== Gallus gallus CLIC4 (Chloride intracellular channel 4) [A0A1L1RWU2] ==

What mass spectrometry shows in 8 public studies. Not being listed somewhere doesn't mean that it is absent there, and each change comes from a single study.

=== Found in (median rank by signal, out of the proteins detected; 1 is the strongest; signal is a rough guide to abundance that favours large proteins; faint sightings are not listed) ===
- midbrain  no. 400 of 5800 (1 study)
- chondrogenic micromass culture  no. 450 of 5900 (1 study)
- skeletal muscle  no. 330 of 1000 (1 study)
- embryonic fibroblasts  no. 540 of 2300 (1 study)
- liver  no. 800 of 3300 (2 studies, 410 to 1200)
- brain  no. 1300 of 6300 (1 study)
- bursa of Fabricius (Gallus gallus with Reticuloendotheliosis virus)  no. 2900 of 5600 (1 study)
- DT40 cells  no. 4100 of 6100 (1 study)